Title: Homo sapiens CDKN2B (Cyclin-dependent kinase 4 inhibitor B)

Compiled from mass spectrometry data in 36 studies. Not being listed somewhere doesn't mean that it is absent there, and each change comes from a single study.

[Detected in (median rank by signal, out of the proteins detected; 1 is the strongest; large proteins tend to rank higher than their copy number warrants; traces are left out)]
EBC-1 cells  rank 2000 of 7100 (1 study)
iPSC-derived astrocytes (Homo sapiens with JC polyomavirus)  rank 2800 of 7600 (1 study)
lentoid bodies  rank 3100 of 8700 (1 study)
AGS cells  rank 3200 of 6400 (2 studies, 3100 to 3300)
aortic smooth muscle cells  rank 3000 of 5300 (1 study)
luminal progenitor cells  rank 3400 of 5800 (1 study)
breast  rank 3400 of 5900 (1 study)
melanoma cells  rank 3900 of 7400 (1 study)
Capan-2 cells  rank 3200 of 4900 (1 study)
PSN1 cells  rank 4300 of 8900 (1 study)
Flp-In T-REx 293 cells  rank 4300 of 8300 (1 study)
Huh7 cells  rank 4700 of 9800 (3 studies, 4200 to 5000)
HPAF-II cells  rank 3400 of 4900 (1 study)
SW480 cells  rank 4800 of 8500 (1 study)
skin organoid epidermis  rank 4400 of 7100 (1 study)
ARPE-19 cells  rank 4400 of 6600 (2 studies, 3400 to 5500)
prostate cancer cells  rank 5600 of 8400 (2 studies, 4800 to 6500)

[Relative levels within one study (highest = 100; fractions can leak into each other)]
HCC1143 cells 100, T47D cells 37, MCF7 cells 36, MDA-MB-157 cells 22, down to BT-20 cells 14

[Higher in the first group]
covalent PIN1 inhibitor CL41 vs DMSO [cultured human cells]: 2x (n=2)
covalent PIN1 inhibitor CL71 vs DMSO [cultured human cells]: 1.6x (n=2)
gefitinib-resistant HCC827/GR vs parental HCC827 [human HCC827 lung adenocarcinoma cells]: 2.6x (n=3)
BRG1 knockout after 8 months vs early time point [human HCT116 colorectal cancer cells]: 1.8x (n=2)
auxin-induced UPF1 depletion (12 h) vs DMSO [human HCT116 cells with auxin-inducible degron-tagged UPF1]: 1.8x (n=3)
auxin-induced UPF1 depletion (15 h) vs DMSO [human HCT116 cells with auxin-inducible degron-tagged UPF1]: 1.9x (n=5)
auxin-induced UPF1 depletion (18 h) vs DMSO [human HCT116 cells with auxin-inducible degron-tagged UPF1]: 1.7x (n=5)
auxin-induced UPF1 depletion (24 h) vs DMSO [human HCT116 cells with auxin-inducible degron-tagged UPF1]: 3.5x (n=4)
PHD2 and GSTP1 double knockout vs control [human HT29 colorectal cancer cells]: 1.7x (n=3)
serum starvation (0.01% FBS, 1 day) vs complete medium [proliferative early-passage human IMR90 lung fibroblasts]: quantified only in Starvation (n=3)
TGF-β for 48 h (samples labelled tgfb_2ug) vs untreated [primary human kidney proximal tubular epithelial cells (hTECs) expanded in culture]: 1.3x (n=3)
prostratin vs untreated [human U1 promonocytic cells latently infected with HIV-1]: 1.9x (n=3)
DON plus prostratin vs untreated [human U1 promonocytic cells latently infected with HIV-1]: 3x (n=3)
DON plus prostratin vs untreated [human U937 promonocytic cells]: 2.1x (n=3)
100 mM ethanol for 48 h vs untreated [human VL-17A cells (HepG2 derivative overexpressing alcohol dehydrogenase and CYP2E1)]: 6.4x (n=5)

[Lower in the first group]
osteogenic induction for 14 days vs growth medium (day 0), control shRNA cells [human ASC/TERT1 adipose-derived mesenchymal stem cells carrying a control shRNA vector]: 1.6x (n=3)
iPSC 201B7 vs parental dermal fibroblasts [human induced pluripotent stem cells 201B7 vs human dermal fibroblasts HDF1388 in culture]: quantified only in Fibroblasts (n=3)
co-culture with MDA-MB-231 cells (24 h, Transwell) vs culture alone [human MCF7 breast cancer cells]: 1.5x (n=3)
100 nM carfilzomib (4 h) vs DMSO [human OPM2 multiple myeloma cells]: 1.4x (n=3)
JNJ-64619178 plus indisulam (96 h) vs DMSO [human PSN1 pancreatic cancer cells]: 1.7x (n=8)

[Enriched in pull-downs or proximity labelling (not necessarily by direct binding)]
3D spheres enriched for cancer stem cells vs adherent 2D culture [primary high-grade serous ovarian cancer cells derived from patient ascites and cultured ex vivo]: 2.5x (n=10)